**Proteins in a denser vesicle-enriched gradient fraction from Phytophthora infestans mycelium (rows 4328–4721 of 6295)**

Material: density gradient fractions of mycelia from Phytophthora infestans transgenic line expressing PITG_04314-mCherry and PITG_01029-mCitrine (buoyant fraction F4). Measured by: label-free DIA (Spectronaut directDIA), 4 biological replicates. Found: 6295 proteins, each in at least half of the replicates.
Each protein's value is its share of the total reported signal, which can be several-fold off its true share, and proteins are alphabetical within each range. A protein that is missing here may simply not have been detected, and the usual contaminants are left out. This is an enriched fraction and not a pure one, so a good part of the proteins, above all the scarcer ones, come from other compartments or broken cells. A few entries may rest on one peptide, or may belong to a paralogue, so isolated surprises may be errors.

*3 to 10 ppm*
Gene name	Name
PITG_00082	monovalent Cation:Proton Antiporter-2 (CPA2) family
PITG_00220	general transcription factor IIH subunit, putative
PITG_00337	small mechanosensitive channel family protein, putative
PITG_00587	hypothetical protein
PITG_00683	conserved hypothetical protein
PITG_00754	gamma-glutamyltranspeptidase, putative
PITG_00849	hypothetical protein
PITG_01073	conserved hypothetical protein
PITG_01367	palmitoyltransferase, putative
PITG_01382	ubiquitin family protein, putative
PITG_01553	HECT ubiquitin ligase, putative
PITG_01755	conserved hypothetical protein
PITG_01869	alpha
PITG_02281	conserved hypothetical protein
PITG_03275	spastin and Fidgetin-like protein
PITG_03386	conserved hypothetical protein
PITG_03399	histidyl-tRNA synthetase, putative
PITG_03601	inosine triphosphate pyrophosphatase
PITG_03702	conserved hypothetical protein
PITG_03872	kinesin-like protein
PITG_04133	conserved hypothetical protein
PITG_04261	ATP-binding Cassette (ABC) Superfamily
PITG_04342	conserved hypothetical protein
PITG_04917	anaphase-promoting complex subunit, putative
PITG_05250	tRNA (adenine-N(1)-)-methyltransferase catalytic subunit, putative
PITG_05311	kinetochore protein NUF2-like protein
PITG_05760	conserved hypothetical protein
PITG_05889	conserved hypothetical protein
PITG_06199	Cullin family protein, putative
PITG_06425	conserved hypothetical protein
PITG_06518	phospho-2-dehydro-3-deoxyheptonate aldolase
PITG_07058	conserved hypothetical protein
PITG_07072	short chain dehydrogenase, putative
PITG_07381	conserved hypothetical protein
PITG_07550	secreted RxLR effector peptide protein, putative
PITG_07653	conserved hypothetical protein
PITG_07710	sugar transporter, putative
PITG_07946	conserved hypothetical protein
PITG_08036	conserved hypothetical protein
PITG_08388	conserved hypothetical protein
PITG_08467	diacylglycerol O-acyltransferase, putative
PITG_09401	pre-mRNA-splicing factor ini1
PITG_09609	conserved hypothetical protein
PITG_09671	receptor-type tyrosine-protein phosphatase, putative
PITG_09815	anthranilate synthase component 2, putative
PITG_10045	ser/thr kinase
PITG_10139	alkaline phytoceramidase (aPHC), putative
PITG_10255	polygalacturonase, putative
PITG_10270	asparaginase, putative
PITG_10954	conserved hypothetical protein
PITG_11183	conserved hypothetical protein
PITG_11189	phosphoenolpyruvate carboxykinase
PITG_11221	conserved hypothetical protein
PITG_11792	conserved hypothetical protein
PITG_12580	conserved hypothetical protein
PITG_12995	conserved hypothetical protein
PITG_13150	phosphatidylinositol kinase
PITG_13234	conserved hypothetical protein
PITG_13313	pre-mRNA-splicing factor ATP-dependent RNA helicase, putative
PITG_13976	DEAD/DEAH box RNA helicase, putative
PITG_14002	conserved hypothetical protein
PITG_14176	conserved hypothetical protein
PITG_15138	conserved hypothetical protein
PITG_15806	conserved hypothetical protein
PITG_15900	ATP-binding Cassette (ABC) Superfamily
PITG_16918	conserved hypothetical protein
PITG_17413	conserved hypothetical protein
PITG_17706	conserved hypothetical protein
PITG_17790	5-aminolevulinate synthase, putative
PITG_17804	Amino Acid/Auxin Permease (AAAP) Family
PITG_17979	CorA Metal Ion Transporter (MIT) Family
PITG_17998	3-hydroxyisobutyrate dehydrogenase, putative
PITG_18380	conserved hypothetical protein
PITG_18787	conserved hypothetical protein
PITG_19095	conserved hypothetical protein
PITG_19176	conserved hypothetical protein
PITG_20222	conserved hypothetical protein
PITG_21178	conserved hypothetical protein

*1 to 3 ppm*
Gene	Protein
PITG_00090	vacuolar sorting protein SNF8
PITG_00174	hypothetical protein
PITG_00197	conserved hypothetical protein
PITG_00324	neutral ceramidase, putative
PITG_00375	haustorium-specific membrane protein, putative
PITG_00407	serine/threonine-protein kinase
PITG_00472	pre-mRNA-splicing factor syf2
PITG_00500	conserved hypothetical protein
PITG_00550	conserved hypothetical protein
PITG_00620	kinesin-like protein
PITG_00721	acetyl-coenzyme A synthetase
PITG_00858	serine/threonine protein kinase
PITG_00932	conserved hypothetical protein
PITG_00936	conserved hypothetical protein
PITG_01024	conserved hypothetical protein
PITG_01154	gamma-tubulin complex component, putative
PITG_01204	DNA mismatch repair protein, putative
PITG_01215	ribosomal large subunit pseudouridine synthase F, putative
PITG_01340	conserved hypothetical protein
PITG_01366	conserved hypothetical protein
PITG_01405	conserved hypothetical protein
PITG_01406	conserved hypothetical protein
PITG_01499	charged multivesicular body protein 5, putative
PITG_01510	conserved hypothetical protein
PITG_01516	conserved hypothetical protein
PITG_01577	conserved hypothetical protein
PITG_01744	conserved hypothetical protein
PITG_01751	conserved hypothetical protein
PITG_01873	conserved hypothetical protein
PITG_01926	conserved hypothetical protein
PITG_01973	conserved hypothetical protein
PITG_02023	conserved hypothetical protein
PITG_02058	conserved hypothetical protein
PITG_02231	conserved hypothetical protein
PITG_02242	conserved hypothetical protein
PITG_02274	peroxisomal trans-2-enoyl-CoA reductase, putative
PITG_02320	conserved hypothetical protein
PITG_02322	conserved hypothetical protein
PITG_02330	conserved hypothetical protein
PITG_02338	conserved hypothetical protein
PITG_02439	conserved hypothetical protein
PITG_02454	conserved hypothetical protein
PITG_02477	conserved hypothetical protein
PITG_02527	histone H2A variant 1
PITG_02559	conserved hypothetical protein
PITG_02592	conserved hypothetical protein
PITG_02750	NAD kinase, putative
PITG_02766	patatin-like phospholipase, putative
PITG_02782	conserved hypothetical protein
PITG_02801	conserved hypothetical protein
PITG_02885	conserved hypothetical protein
PITG_02889	conserved hypothetical protein
PITG_02911	conserved hypothetical protein
PITG_02976	conserved hypothetical protein
PITG_03006	protein kinase
PITG_03083	nuclease precursor
PITG_03158	tRNA isopentenyltransferase, putative
PITG_03159	conserved hypothetical protein
PITG_03274	elongation factor P, putative
PITG_03311	regulator of chromosome condensation (RCC1)-like protein
PITG_03398	histidyl-tRNA synthetase, putative
PITG_03500	chromodomain-helicase-DNA-binding protein 1
PITG_03540	Major Facilitator Superfamily (MFS)
PITG_03573	conserved hypothetical protein
PITG_03590	inositol hexakisphosphate and diphosphoinositol-pentakisphosphate kinase, putative
PITG_03652	conserved hypothetical protein
PITG_03656	inosine-5'-monophosphate dehydrogenase, putative
PITG_03715	conserved hypothetical protein
PITG_03788	conserved hypothetical protein
PITG_03792	2,3-bisphosphoglycerate-independent phosphoglycerate mutase, putative
PITG_03827	conserved hypothetical protein
PITG_03874	actin-like protein
PITG_03990	conserved hypothetical protein
PITG_04000	angio-associated migratory cell protein
PITG_04001	peptidase family U48, putative
PITG_04028	conserved hypothetical protein
PITG_04229	conserved hypothetical protein
PITG_04335	AP-2 complex subunit alpha, putative
PITG_04394	conserved hypothetical protein
PITG_04491	conserved hypothetical protein
PITG_04497	conserved hypothetical protein
PITG_04527	DNA replication licensing factor mcm4, putative
PITG_04668	polysaccharide lyase, putative
PITG_04717	conserved hypothetical protein
PITG_04756	conserved hypothetical protein
PITG_04781	conserved hypothetical protein
PITG_04973	conserved hypothetical protein
PITG_04992	arginyl-tRNA synthetase, putative
PITG_05128	conserved hypothetical protein
PITG_05259	DNA excision repair protein ERCC-6
PITG_05293	conserved hypothetical protein
PITG_05295	conserved hypothetical protein
PITG_05461	mitotic spindle assembly checkpoint protein MAD1, putative
PITG_05486	acyl-CoA dehydrogenase/oxidase
PITG_05545	conserved hypothetical protein
PITG_05557	Drug/Metabolite Transporter (DMT) Superfamily
PITG_05593	conserved hypothetical protein
PITG_05772	conserved hypothetical protein
PITG_05832	delta-1-pyrroline-5-carboxylate synthetase, putative
PITG_05843	conserved hypothetical protein
PITG_05851	pterin-4-alpha-carbinolamine dehydratase
PITG_06120	conserved hypothetical protein
PITG_06121	conserved hypothetical protein
PITG_06180	conserved hypothetical protein
PITG_06283	beta-catenin-like protein
PITG_06329	conserved hypothetical protein
PITG_06350	conserved hypothetical protein
PITG_06512	conserved hypothetical protein
PITG_06539	conserved hypothetical protein
PITG_06735	conserved hypothetical protein
PITG_06781	conserved hypothetical protein
PITG_06840	conserved hypothetical protein
PITG_06935	HSF-type DNA-binding, putative
PITG_06969	oxidoreductase, putative
PITG_06979	aspartate carbamoyltransferase
PITG_06982	short chain dehydrogenase, putative
PITG_07021	conserved hypothetical protein
PITG_07086	Major Facilitator Superfamily (MFS)
PITG_07176	conserved hypothetical protein
PITG_07215	protein kinase
PITG_07325	conserved hypothetical protein
PITG_07327	H/ACA ribonucleoprotein complex non-core subunit NAF1, putative
PITG_07552	N(6)-adenine-specific DNA methyltransferase, putative
PITG_07578	predicted GPI-anchored protein
PITG_07731	protein kinase, putative
PITG_07828	serine carboxypeptidase-like family S10, putative
PITG_07884	XTP3-transactivated gene A protein
PITG_07892	conserved hypothetical protein
PITG_07894	sulfatase-like protein
PITG_08004	glucosylceramidase, putative
PITG_08012	conserved hypothetical protein
PITG_08035	DNA repair protein radA
PITG_08060	conserved hypothetical protein
PITG_08093	conserved hypothetical protein
PITG_08181	conserved hypothetical protein
PITG_08200	neuroguidin-like protein
PITG_08375	conserved hypothetical protein
PITG_08377	conserved hypothetical protein
PITG_08430	conserved hypothetical protein
PITG_08432	diacylglycerol O-acyltransferase, putative
PITG_08489	conserved hypothetical protein
PITG_08543	conserved hypothetical protein
PITG_08553	calcium/calmodulin dependent protein kinase, putative
PITG_08572	dual specificity tyrosine-phosphorylation-regulated kinase, putative
PITG_08590	carbohydrate esterase, putative
PITG_08602	conserved hypothetical protein
PITG_08677	inositol 2-dehydrogenase, putative
PITG_08831	ribonuclease 3, putative
PITG_08876	conserved hypothetical protein
PITG_08886	DEAD/DEAH box RNA helicase, putative
PITG_09089	exportin-6-like protein
PITG_09234	cysteinyl-tRNA synthetase, putative
PITG_09378	conserved hypothetical protein
PITG_09403	hypothetical protein
PITG_09426	conserved hypothetical protein
PITG_09539	hypothetical protein
PITG_09578	vesicle transporter GOT1B-like protein
PITG_09583	conserved hypothetical protein
PITG_09900	2Fe-2S ferredoxin, putative
PITG_09967	conserved hypothetical protein
PITG_10039	conserved hypothetical protein
PITG_10085	conserved hypothetical protein
PITG_10105	exportin-T, putative
PITG_10154	conserved hypothetical protein
PITG_10282	pre-mRNA branch site protein p14, putative
PITG_10284	cellulose binding elicitor lectin (CBEL), putative
PITG_10298	conserved hypothetical protein
PITG_10382	conserved hypothetical protein
PITG_10394	nitric oxide synthase-interacting protein, putative
PITG_10405	conserved hypothetical protein
PITG_10463	conserved hypothetical protein
PITG_10492	lactation elevated protein 1
PITG_10564	conserved hypothetical protein
PITG_10659	conserved hypothetical protein
PITG_10680	conserved hypothetical protein
PITG_10753	conserved hypothetical protein
PITG_10804	ATP-binding Cassette (ABC) Superfamily
PITG_10871	U1 small nuclear ribonucleoprotein C, putative
PITG_11017	conserved hypothetical protein
PITG_11035	transmembrane protein, putative
PITG_11088	conserved hypothetical protein
PITG_11142	protein farnesyltransferase/geranylgeranyltransferase, putative
PITG_11202	conserved hypothetical protein
PITG_11463	carbohydrate-binding protein, putative
PITG_11768	conserved hypothetical protein
PITG_11887	conserved hypothetical protein
PITG_11890	putative GPI-anchored serine-threonine rich hypothetical protein
PITG_11891	conserved hypothetical protein
PITG_11912	DNA replication licensing factor MCM7
PITG_11943	conserved hypothetical protein
PITG_12027	Crinkler (CRN) family protein
PITG_12100	conserved hypothetical protein
PITG_12229	DNA repair endonuclease XPF, putative
PITG_12231	phosphatidic acid phosphatase
PITG_12356	conserved hypothetical protein
PITG_12489	protein arginine N-methyltransferase, putative
PITG_12525	conserved hypothetical protein
PITG_12530	conserved hypothetical protein
PITG_12662	conserved hypothetical protein
PITG_12668	conserved hypothetical protein
PITG_12675	sedoheptulokinase, putative
PITG_12808	Amino Acid/Auxin Permease (AAAP) Family
PITG_12886	conserved hypothetical protein
PITG_12930	porphobilinogen deaminase
PITG_13006	Major Facilitator Superfamily (MFS)
PITG_13044	secreted RxLR effector peptide protein, putative
PITG_13068	conserved hypothetical protein
PITG_13177	elongation of very long chain fatty acids protein, putative
PITG_13186	signal peptide peptidase-like protein
PITG_13224	beclin-1-like protein
PITG_13259	conserved hypothetical protein
PITG_13291	dolichyl pyrophosphate Glc1Man9GlcNAc2 alpha-1,3-glucosyltransferase, putative
PITG_13305	aldose 1-epimerase, putative
PITG_13320	conserved hypothetical protein
PITG_13382	conserved hypothetical protein
PITG_13430	conserved hypothetical protein
PITG_13438	conserved hypothetical protein
PITG_13444	protein phosphatase 2C, putative
PITG_13447	conserved hypothetical protein
PITG_13496	elicitor-like transglutaminase, putative
PITG_13576	ATP-binding Cassette (ABC) Superfamily
PITG_13650	conserved hypothetical protein
PITG_13847	secreted RxLR effector peptide protein, putative
PITG_14054	secreted RxLR effector peptide protein, putative
PITG_14155	nitrate reductase, putative
PITG_14249	conserved hypothetical protein
PITG_14272	hypothetical protein
PITG_14286	conserved hypothetical protein
PITG_14353	F-actin-capping protein subunit alpha, putative
PITG_14430	conserved hypothetical protein
PITG_14439	conserved hypothetical protein
PITG_14440	conserved hypothetical protein
PITG_14442	hypothetical protein
PITG_14565	conserved hypothetical protein
PITG_14614	tubulin-specific chaperone C, putative
PITG_14617	conserved hypothetical protein
PITG_14847	conserved hypothetical protein
PITG_14972	protein kinase, putative
PITG_14989	conserved hypothetical protein
PITG_15026	importin-like protein
PITG_15046	conserved hypothetical protein
PITG_15116	Multidrug/Oligosaccharidyl-lipid/Polysaccharide (MOP) Flippase Superfamily
PITG_15141	conserved hypothetical protein
PITG_15252	conserved hypothetical protein
PITG_15280	conserved hypothetical protein
PITG_15375	conserved hypothetical protein
PITG_15406	Amino Acid/Auxin Permease (AAAP) Family
PITG_15443	conserved hypothetical protein
PITG_15673	conserved hypothetical protein
PITG_15833	conserved hypothetical protein
PITG_16009	importin subunit alpha, putative
PITG_16104	cryptochrome, putative
PITG_16121	conserved hypothetical protein
PITG_16319	conserved hypothetical protein
PITG_16326	calcineurin-like phosphoesterase
PITG_16432	conserved hypothetical protein
PITG_16433	conserved hypothetical protein
PITG_16563	conserved hypothetical protein
PITG_16770	conserved hypothetical protein
PITG_16801	conserved hypothetical protein
PITG_16865	aldose 1-epimerase, putative
PITG_17075	conserved hypothetical protein
PITG_17092	protein arginine N-methyltransferase 1
PITG_17242	conserved hypothetical protein
PITG_17264	WD domain-containing protein, putative
PITG_17363	conserved hypothetical protein
PITG_17483	conserved hypothetical protein
PITG_17897	protein kinase, putative
PITG_17953	COP9 signalosome complex subunit 2
PITG_17981	conserved hypothetical protein
PITG_18018	ribosome-recycling factor, putative
PITG_18046	conserved hypothetical protein
PITG_18070	phospholipase, putative
PITG_18102	conserved hypothetical protein
PITG_18170	12-oxophytodienoate reductase, putative
PITG_18251	peptide chain release factor 1
PITG_18275	conserved hypothetical protein
PITG_18355	conserved hypothetical protein
PITG_18424	snurportin-like protein
PITG_18432	pre-mRNA cleavage complex II protein Clp1, putative
PITG_18461	conserved hypothetical protein
PITG_18547	Crinkler (CRN) family protein
PITG_18750	conserved hypothetical protein
PITG_18751	peroxisome assembly protein, putative
PITG_18833	Crinkler (CRN) family protein
PITG_18923	putative GPI-anchored serine-rich hypothetical protein
PITG_19042	conserved hypothetical protein
PITG_19143	conserved hypothetical protein
PITG_19160	conserved hypothetical protein
PITG_19198	conserved hypothetical protein
PITG_19200	geranylgeranyl transferase, putative
PITG_19270	conserved hypothetical protein
PITG_19357	Chloride Channel (ClC) Family
PITG_19402	conserved hypothetical protein
PITG_19676	conserved hypothetical protein
PITG_19693	conserved hypothetical protein
PITG_19790	patatin-like phospholipase, putative
PITG_19841	conserved hypothetical protein
PITG_19868	tRNA-dihydrouridine synthase, putative
PITG_19966	carbohydrate-binding protein, putative
PITG_19969	conserved hypothetical protein
PITG_20223	carbohydrate esterase, putative
PITG_20317	GTP-dependent nucleic acid-binding protein engD, putative
PITG_20400	conserved hypothetical protein
PITG_20611	nucleoporin-like protein
PITG_21012	conserved hypothetical protein
PITG_21272	conserved hypothetical protein
PITG_21504	cyclin-dependent kinase, putative
PITG_21520	conserved hypothetical protein
PITG_21579	adenylate kinase, putative
PITG_21643	vacuolar protein sorting-associated protein 29
PITG_22317	conserved hypothetical protein
PITG_22541	60S ribosomal export protein NMD3, putative
PITG_22684	peptidyl-prolyl cis-trans isomerase, putative
PITG_22828	secreted RxLR effector peptide protein, putative
PITG_23175	Crinkler (CRN) family protein